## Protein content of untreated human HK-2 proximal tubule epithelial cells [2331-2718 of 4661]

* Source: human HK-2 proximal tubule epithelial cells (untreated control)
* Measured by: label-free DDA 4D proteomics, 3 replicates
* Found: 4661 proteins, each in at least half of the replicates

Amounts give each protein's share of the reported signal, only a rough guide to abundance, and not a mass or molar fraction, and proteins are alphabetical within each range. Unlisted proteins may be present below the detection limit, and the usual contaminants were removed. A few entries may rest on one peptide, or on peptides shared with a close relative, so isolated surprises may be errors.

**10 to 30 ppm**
{"gene": "ABCB1", "accession": "P08183"}
{"gene": "ABCC1", "accession": "P33527"}
{"gene": "ACAD8", "accession": "Q9UKU7"}
{"gene": "ACBD5", "accession": "Q5T8D3"}
{"gene": "ACTR3C", "accession": "Q9C0K3"}
{"gene": "ADAMTS6", "accession": "Q9UKP5"}
{"gene": "ADGRE5", "accession": "P48960"}
{"gene": "ADK", "accession": "P55263"}
{"gene": "ADPRS", "accession": "Q9NX46"}
{"gene": "AFDN", "accession": "P55196"}
{"gene": "AGPAT1", "accession": "Q99943"}
{"gene": "AGPAT3", "accession": "Q9NRZ7"}
{"gene": "AIP", "accession": "O00170"}
{"gene": "ALG2", "accession": "Q9H553"}
{"gene": "ALG3", "accession": "Q92685"}
{"gene": "ANKLE2", "accession": "Q86XL3"}
{"gene": "ANO6", "accession": "Q4KMQ2"}
{"gene": "ANP32CP", "accession": "O43423"}
{"gene": "AP3M1", "accession": "Q9Y2T2"}
{"gene": "APLP2", "accession": "Q06481"}
{"gene": "APOBEC3B", "accession": "Q9UH17"}
{"gene": "ARFGAP1", "accession": "Q8N6T3"}
{"gene": "ARHGAP1", "accession": "Q07960"}
{"gene": "ARL6IP1", "accession": "Q15041"}
{"gene": "ARMCX3", "accession": "Q9UH62"}
{"gene": "ASF1B", "accession": "Q9NVP2"}
{"gene": "ASH2L", "accession": "Q9UBL3"}
{"gene": "ATL2", "accession": "Q8NHH9"}
{"gene": "ATP2C1", "accession": "P98194"}
{"gene": "ATP6V1B1", "accession": "P15313"}
{"gene": "ATP6V1C1", "accession": "P21283"}
{"gene": "ATPAF2", "accession": "Q8N5M1"}
{"gene": "B3GLCT", "accession": "Q6Y288"}
{"gene": "BAG3", "accession": "O95817"}
{"gene": "BAIAP2", "accession": "Q9UQB8"}
{"gene": "BAZ1B", "accession": "Q9UIG0"}
{"gene": "BCAT1", "accession": "P54687"}
{"gene": "BCKDHB", "accession": "P21953"}
{"gene": "BCL10", "accession": "O95999"}
{"gene": "BLVRB", "accession": "P30043"}
{"gene": "BOLA2", "accession": "Q9H3K6"}
{"gene": "C19orf25", "accession": "Q9UFG5"}
{"gene": "C2orf49", "accession": "Q9BVC5"}
{"gene": "C9orf78", "accession": "Q9NZ63"}
{"gene": "CAB39", "accession": "Q9Y376"}
{"gene": "CBR3", "accession": "O75828"}
{"gene": "CCAR2", "accession": "Q8N163"}
{"gene": "CCDC86", "accession": "Q9H6F5"}
{"gene": "CCDC90B", "accession": "Q9GZT6"}
{"gene": "CD276", "accession": "Q5ZPR3"}
{"gene": "CD74", "accession": "P04233"}
{"gene": "CDC73", "accession": "Q6P1J9"}
{"gene": "CDK2", "accession": "P24941"}
{"gene": "CDKN2AIP", "accession": "Q9NXV6"}
{"gene": "CDKN2B", "accession": "P42772"}
{"gene": "CETN2", "accession": "P41208"}
{"gene": "CHCHD5", "accession": "Q9BSY4"}
{"gene": "CLEC11A", "accession": "Q9Y240"}
{"gene": "CLIC2", "accession": "O15247"}
{"gene": "CLINT1", "accession": "Q14677"}
{"gene": "CLPTM1L", "accession": "Q96KA5"}
{"gene": "CMSS1", "accession": "Q9BQ75"}
{"gene": "CNBP", "accession": "P62633"}
{"gene": "CNOT1", "accession": "A5YKK6"}
{"gene": "CNOT9", "accession": "Q92600"}
{"gene": "COA3", "accession": "Q9Y2R0"}
{"gene": "COA7", "accession": "Q96BR5"}
{"gene": "COPS5", "accession": "Q92905"}
{"gene": "COX1", "accession": 4512}
{"gene": "CPPED1", "accession": "Q9BRF8"}
{"gene": "CTH", "accession": "P32929"}
{"gene": "DAG1", "accession": "Q14118"}
{"gene": "DBNL", "accession": "Q9UJU6"}
{"gene": "DCAF13", "accession": "Q9NV06"}
{"gene": "DCTN5", "accession": "Q9BTE1"}
{"gene": "DDAH2", "accession": "O95865"}
{"gene": "DDTL", "accession": "A6NHG4"}
{"gene": "DDX54", "accession": "Q8TDD1"}
{"gene": "DERL1", "accession": "Q9BUN8"}
{"gene": "DHFR", "accession": "P00374"}
{"gene": "DHX30", "accession": "Q7L2E3"}
{"gene": "DHX36", "accession": "Q9H2U1"}
{"gene": "DIMT1", "accession": "Q9UNQ2"}
{"gene": "DKK3", "accession": "Q9UBP4"}
{"gene": "DNM1", "accession": "Q05193"}
{"gene": "DOCK7", "accession": "Q96N67"}
{"gene": "DTYMK", "accession": "P23919"}
{"gene": "DYNC1LI2", "accession": "O43237"}
{"gene": "EARS2", "accession": "Q5JPH6"}
{"gene": "EED", "accession": "O75530"}
{"gene": "ELAC2", "accession": "Q9BQ52"}
{"gene": "EMC9", "accession": "Q9Y3B6"}
{"gene": "ENSA", "accession": "O43768"}
{"gene": "EPB41L1", "accession": "Q9H4G0"}
{"gene": "EPS15L1", "accession": "Q9UBC2"}
{"gene": "ERAL1", "accession": "O75616"}
{"gene": "ERBIN", "accession": "Q96RT1"}
{"gene": "ERC1", "accession": "Q8IUD2"}
{"gene": "EXOSC2", "accession": "Q13868"}
{"gene": "FADS1", "accession": "O60427"}
{"gene": "FAHD1", "accession": "Q6P587"}
{"gene": "FASTKD2", "accession": "Q9NYY8"}
{"gene": "FRG1", "accession": "Q14331"}
{"gene": "GAK", "accession": "O14976"}
{"gene": "GBA1", "accession": "P04062"}
{"gene": "GFUS", "accession": "Q13630"}
{"gene": "GLS2", "accession": "Q9UI32"}
{"gene": "GNAO1", "accession": "P09471"}
{"gene": "GOLGB1", "accession": "Q14789"}
{"gene": "GOLIM4", "accession": "O00461"}
{"gene": "GOSR1", "accession": "O95249"}
{"gene": "GPAT4", "accession": "Q86UL3"}
{"gene": "GPX4", "accession": "P36969"}
{"gene": "GREM1", "accession": "O60565"}
{"gene": "GSS", "accession": "P48637"}
{"gene": "GTF3C6", "accession": "Q969F1"}
{"gene": "GYG1", "accession": "P46976"}
{"gene": "H6PD", "accession": "O95479"}
{"gene": "HACD2", "accession": "Q6Y1H2"}
{"gene": "HAGH", "accession": "Q16775"}
{"gene": "HARS2", "accession": "P49590"}
{"gene": "HDGFL3", "accession": "Q9Y3E1"}
{"gene": "HDHD5", "accession": "Q9BXW7"}
{"gene": "HERC4", "accession": "Q5GLZ8"}
{"gene": "HGS", "accession": "O14964"}
{"gene": "HMGCS1", "accession": "Q01581"}
{"gene": "HMOX1", "accession": "P09601"}
{"gene": "HSF1", "accession": "Q00613"}
{"gene": "HSPA13", "accession": "P48723"}
{"gene": "HSPA14", "accession": "Q0VDF9"}
{"gene": "HSPA4L", "accession": "O95757"}
{"gene": "HSPB8", "accession": "Q9UJY1"}
{"gene": "HTATIP2", "accession": "Q9BUP3"}
{"gene": "HTATSF1", "accession": "O43719"}
{"gene": "HTRA2", "accession": "O43464"}
{"gene": "ICMT", "accession": "O60725"}
{"gene": "IDE", "accession": "P14735"}
{"gene": "IDI1", "accession": "Q13907"}
{"gene": "INTS2", "accession": "Q9H0H0"}
{"gene": "IPO8", "accession": "O15397"}
{"gene": "ISOC1", "accession": "Q96CN7"}
{"gene": "ISYNA1", "accession": "Q9NPH2"}
{"gene": "ITGAE", "accession": "P38570"}
{"gene": "ITGB3", "accession": "P05106"}
{"gene": "ITPR3", "accession": "Q14573"}
{"gene": "IVD", "accession": "P26440"}
{"gene": "KCTD14", "accession": "Q9BQ13"}
{"gene": "KCTD5", "accession": "Q9NXV2"}
{"gene": "KIFC1", "accession": "Q9BW19"}
{"gene": "KPNA1", "accession": "P52294"}
{"gene": "KPNA6", "accession": "O60684"}
{"gene": "KRR1", "accession": "Q13601"}
{"gene": "LAMB3", "accession": "Q13751"}
{"gene": "LANCL1", "accession": "O43813"}
{"gene": "LARP1", "accession": "Q6PKG0"}
{"gene": "LARP4", "accession": "Q71RC2"}
{"gene": "LDHAL6B", "accession": "Q9BYZ2"}
{"gene": "LDLR", "accession": "P01130"}
{"gene": "LEMD3", "accession": "Q9Y2U8"}
{"gene": "LIMS1", "accession": "P48059"}
{"gene": "LIPA", "accession": "P38571"}
{"gene": "LMAN2L", "accession": "Q9H0V9"}
{"gene": "LMCD1", "accession": "Q9NZU5"}
{"gene": "LNPEP", "accession": "Q9UIQ6"}
{"gene": "LRRN4", "accession": "Q8WUT4"}
{"gene": "LUZP1", "accession": "Q86V48"}
{"gene": "M6PR", "accession": "P20645"}
{"gene": "MACF1", "accession": 23499}
{"gene": "MACROD1", "accession": "Q9BQ69"}
{"gene": "MAK16", "accession": "Q9BXY0"}
{"gene": "MAN2A1", "accession": "Q16706"}
{"gene": "MARCHF5", "accession": "Q9NX47"}
{"gene": "MBD3", "accession": "O95983"}
{"gene": "ME1", "accession": "P48163"}
{"gene": "MEAF6", "accession": "Q9HAF1"}
{"gene": "MED20", "accession": "Q9H944"}
{"gene": "MFN2", "accession": "O95140"}
{"gene": "MGLL", "accession": "Q99685"}
{"gene": "MICB", "accession": "Q29980"}
{"gene": "MMP14", "accession": "P50281"}
{"gene": "MMP15", "accession": "P51511"}
{"gene": "MOV10", "accession": "Q9HCE1"}
{"gene": "MPP1", "accession": "Q00013"}
{"gene": "MRGBP", "accession": "Q9NV56"}
{"gene": "MRPL1", "accession": "Q9BYD6"}
{"gene": "MRPL21", "accession": "Q7Z2W9"}
{"gene": "MRPL32", "accession": "Q9BYC8"}
{"gene": "MRPL37", "accession": "Q9BZE1"}
{"gene": "MRPL46", "accession": "Q9H2W6"}
{"gene": "MRPL48", "accession": "Q96GC5"}
{"gene": "MRPS10", "accession": "P82664"}
{"gene": "MRPS12", "accession": "O15235"}
{"gene": "MRPS28", "accession": "Q9Y2Q9"}
{"gene": "MRPS5", "accession": "P82675"}
{"gene": "MRPS7", "accession": "Q9Y2R9"}
{"gene": "MSH6", "accession": "P52701"}
{"gene": "MTA3", "accession": "Q9BTC8"}
{"gene": "MTHFS", "accession": "P49914"}
{"gene": "MVD", "accession": "P53602"}
{"gene": "MYEF2", "accession": "Q9P2K5"}
{"gene": "MYLK", "accession": "Q15746"}
{"gene": "NAGK", "accession": "Q9UJ70"}
{"gene": "NCBP3", "accession": "Q53F19"}
{"gene": "NCKAP1", "accession": "Q9Y2A7"}
{"gene": "NCSTN", "accession": "Q92542"}
{"gene": "NDUFAF3", "accession": "Q9BU61"}
{"gene": "NDUFB11", "accession": "Q9NX14"}
{"gene": "NDUFS5", "accession": "O43920"}
{"gene": "NDUFS6", "accession": "O75380"}
{"gene": "NECTIN2", "accession": "Q92692"}
{"gene": "NIBAN1", "accession": "Q9BZQ8"}
{"gene": "NIT2", "accession": "Q9NQR4"}
{"gene": "NOC3L", "accession": "Q8WTT2"}
{"gene": "NOP16", "accession": "Q9Y3C1"}
{"gene": "NPLOC4", "accession": "Q8TAT6"}
{"gene": "NSUN5", "accession": "Q96P11"}
{"gene": "NT5C2", "accession": "P49902"}
{"gene": "NUMB", "accession": "P49757"}
{"gene": "NUP188", "accession": "Q5SRE5"}
{"gene": "NUP35", "accession": "Q8NFH5"}
{"gene": "OCIAD2", "accession": "Q56VL3"}
{"gene": "OGT", "accession": "O15294"}
{"gene": "P3H3", "accession": "Q8IVL6"}
{"gene": "PAM16", "accession": "Q9Y3D7"}
{"gene": "PARD6B", "accession": "Q9BYG5"}
{"gene": "PARVB", "accession": "Q9HBI1"}
{"gene": "PBDC1", "accession": "Q9BVG4"}
{"gene": "PCID2", "accession": "Q5JVF3"}
{"gene": "PDCD11", "accession": "Q14690"}
{"gene": "PDCD4", "accession": "Q53EL6"}
{"gene": "PDCD6", "accession": "O75340"}
{"gene": "PDZK1", "accession": "Q5T2W1"}
{"gene": "PEDS1-UBE2V1", "accession": 387522}
{"gene": "PEX14", "accession": "O75381"}
{"gene": "PFDN1", "accession": "O60925"}
{"gene": "PFKL", "accession": "P17858"}
{"gene": "PFKM", "accession": "P08237"}
{"gene": "PGLS", "accession": "O95336"}
{"gene": "PGM1", "accession": "P36871"}
{"gene": "PHF6", "accession": "Q8IWS0"}
{"gene": "PHPT1", "accession": "Q9NRX4"}
{"gene": "PITPNB", "accession": "P48739"}
{"gene": "PLAA", "accession": "Q9Y263"}
{"gene": "PLEKHA6", "accession": "Q9Y2H5"}
{"gene": "PLPBP", "accession": "O94903"}
{"gene": "PNISR", "accession": "Q8TF01"}
{"gene": "POGZ", "accession": "Q7Z3K3"}
{"gene": "POLR1C", "accession": "O15160"}
{"gene": "POLR1G", "accession": "O15446"}
{"gene": "POLR2A", "accession": "P24928"}
{"gene": "POLR2B", "accession": "P30876"}
{"gene": "POLR2G", "accession": "P62487"}
{"gene": "POLR2I", "accession": "P36954"}
{"gene": "POP1", "accession": "Q99575"}
{"gene": "POP7", "accession": "O75817"}
{"gene": "PPP1R14B", "accession": "Q96C90"}
{"gene": "PPP2R1B", "accession": "P30154"}
{"gene": "PPP4R2", "accession": "Q9NY27"}
{"gene": "PQBP1", "accession": "O60828"}
{"gene": "PRCC", "accession": "Q92733"}
{"gene": "PRPF38A", "accession": "Q8NAV1"}
{"gene": "PRPF38B", "accession": "Q5VTL8"}
{"gene": "PRPF4B", "accession": 8899}
{"gene": "PRPSAP1", "accession": "Q14558"}
{"gene": "PRRC2C", "accession": "Q9Y520"}
{"gene": "PSMF1", "accession": "Q92530"}
{"gene": "PSPH", "accession": "P78330"}
{"gene": "PTPN11", "accession": "Q06124"}
{"gene": "PTPRF", "accession": "P10586"}
{"gene": "PTPRG", "accession": "P23470"}
{"gene": "PTRH1", "accession": "Q86Y79"}
{"gene": "PTRHD1", "accession": "Q6GMV3"}
{"gene": "PYGL", "accession": "P06737"}
{"gene": "RAB11FIP1", "accession": "Q6WKZ4"}
{"gene": "RAB11FIP5", "accession": "Q9BXF6"}
{"gene": "RAB29", "accession": "O14966"}
{"gene": "RAB3D", "accession": "O95716"}
{"gene": "RAB43", "accession": "Q86YS6"}
{"gene": "RAB5B", "accession": "P61020"}
{"gene": "RAB6C", "accession": "Q9H0N0"}
{"gene": "RAD50", "accession": "Q92878"}
{"gene": "RAP2C", "accession": "Q9Y3L5"}
{"gene": "RBBP6", "accession": "Q7Z6E9"}
{"gene": "RBPMS", "accession": "Q93062"}
{"gene": "RCC1L", "accession": "Q96I51"}
{"gene": "RCL1", "accession": "Q9Y2P8"}
{"gene": "RCOR1", "accession": "Q9UKL0"}
{"gene": "RDH10", "accession": "Q8IZV5"}
{"gene": "RDH11", "accession": "Q8TC12"}
{"gene": "RELA", "accession": "Q04206"}
{"gene": "REPS1", "accession": "Q96D71"}
{"gene": "RETSAT", "accession": "Q6NUM9"}
{"gene": "REXO4", "accession": "Q9GZR2"}
{"gene": "RHOF", "accession": "Q9HBH0"}
{"gene": "RNF114", "accession": "Q9Y508"}
{"gene": "RNF5", "accession": "Q99942"}
{"gene": "RNPEP", "accession": "Q9H4A4"}
{"gene": "RPS6KA3", "accession": "P51812"}
{"gene": "RRM2", "accession": "P31350"}
{"gene": "RRP1", "accession": "P56182"}
{"gene": "RRP12", "accession": "Q5JTH9"}
{"gene": "RTN3", "accession": "O95197"}
{"gene": "SAE1", "accession": "Q9UBE0"}
{"gene": "SAMHD1", "accession": "Q9Y3Z3"}
{"gene": "SAR1B", "accession": "Q9Y6B6"}
{"gene": "SART3", "accession": "Q15020"}
{"gene": "SCARB1", "accession": "Q8WTV0"}
{"gene": "SDHC", "accession": "Q99643"}
{"gene": "SEC61B", "accession": "P60468"}
{"gene": "SEL1L", "accession": "Q9UBV2"}
{"gene": "SERINC1", "accession": "Q9NRX5"}
{"gene": "SERPINB1", "accession": "P30740"}
{"gene": "SFSWAP", "accession": "Q12872"}
{"gene": "SFT2D2", "accession": "O95562"}
{"gene": "SFXN4", "accession": "Q6P4A7"}
{"gene": "SH3GLB1", "accession": "Q9Y371"}
{"gene": "SH3KBP1", "accession": "Q96B97"}
{"gene": "SHTN1", "accession": "A0MZ66"}
{"gene": "SKIC8", "accession": "Q9GZS3"}
{"gene": "SLC25A31", "accession": "Q9H0C2"}
{"gene": "SLC2A3", "accession": "P11169"}
{"gene": "SLC30A7", "accession": "Q8NEW0"}
{"gene": "SLTM", "accession": "Q9NWH9"}
{"gene": "SMARCA4", "accession": "P51532"}
{"gene": "SMARCE1", "accession": "Q969G3"}
{"gene": "SMN1", "accession": "Q16637"}
{"gene": "SNX2", "accession": "O60749"}
{"gene": "SNX6", "accession": "Q9UNH7"}
{"gene": "SPECC1L", "accession": "Q69YQ0"}
{"gene": "SPINDOC", "accession": "Q9BUA3"}
{"gene": "SPRYD4", "accession": "Q8WW59"}
{"gene": "SPTBN2", "accession": "O15020"}
{"gene": "SPTLC2", "accession": "O15270"}
{"gene": "SRP54", "accession": "P61011"}
{"gene": "SRP68", "accession": "Q9UHB9"}
{"gene": "ST20-MTHFS", "accession": 100528021}
{"gene": "STBD1", "accession": "O95210"}
{"gene": "SUMO3", "accession": "P55854"}
{"gene": "SUMO4", "accession": "Q6EEV6"}
{"gene": "SUPV3L1", "accession": "Q8IYB8"}
{"gene": "TAPBP", "accession": "O15533"}
{"gene": "TAS1R3", "accession": "Q7RTX0"}
{"gene": "TBL2", "accession": "Q9Y4P3"}
{"gene": "TEX10", "accession": "Q9NXF1"}
{"gene": "TFB1M", "accession": "Q8WVM0"}
{"gene": "TFIP11", "accession": "Q9UBB9"}
{"gene": "TGFB2", "accession": "P61812"}
{"gene": "THEM4", "accession": "Q5T1C6"}
{"gene": "THOC2", "accession": "Q8NI27"}
{"gene": "THOC7", "accession": "Q6I9Y2"}
{"gene": "TIMM10", "accession": "P62072"}
{"gene": "TMCO1", "accession": "Q9UM00"}
{"gene": "TMEM201", "accession": "Q5SNT2"}
{"gene": "TMEM214", "accession": "Q6NUQ4"}
{"gene": "TMEM263", "accession": "Q8WUH6"}
{"gene": "TNKS1BP1", "accession": "Q9C0C2"}
{"gene": "TOX4", "accession": "O94842"}
{"gene": "TP53BP1", "accession": "Q12888"}
{"gene": "TPBG", "accession": "Q13641"}
{"gene": "TRIM25", "accession": "Q14258"}
{"gene": "TRIM59", "accession": "Q8IWR1"}
{"gene": "TRIP6", "accession": "Q15654"}
{"gene": "TSPAN4", "accession": "O14817"}
{"gene": "TSR1", "accession": "Q2NL82"}
{"gene": "UBA6", "accession": "A0AVT1"}
{"gene": "UBAC2", "accession": "Q8NBM4"}
{"gene": "UBE2A", "accession": "P49459"}
{"gene": "UBE2D2", "accession": "P62837"}
{"gene": "UBE2D3", "accession": "P61077"}
{"gene": "UBE2H", "accession": "P62256"}
{"gene": "UBL4A", "accession": "P11441"}
{"gene": "UFL1", "accession": "O94874"}
{"gene": "UGCG", "accession": "Q16739"}
{"gene": "UROD", "accession": "P06132"}
{"gene": "USP10", "accession": "Q14694"}
{"gene": "UTP15", "accession": "Q8TED0"}
{"gene": "UTP20", "accession": "O75691"}
{"gene": "WAC", "accession": "Q9BTA9"}
{"gene": "WASF2", "accession": "Q9Y6W5"}
{"gene": "WDR3", "accession": "Q9UNX4"}
{"gene": "WDR33", "accession": "Q9C0J8"}
{"gene": "WDR77", "accession": "Q9BQA1"}
{"gene": "YAP1", "accession": "P46937"}
{"gene": "YKT6", "accession": "O15498"}
{"gene": "YME1L1", "accession": "Q96TA2"}
{"gene": "YTHDF2", "accession": "Q9Y5A9"}
{"gene": "ZC3H11C", "accession": "P0DQW0"}
{"gene": "ZMAT2", "accession": "Q96NC0"}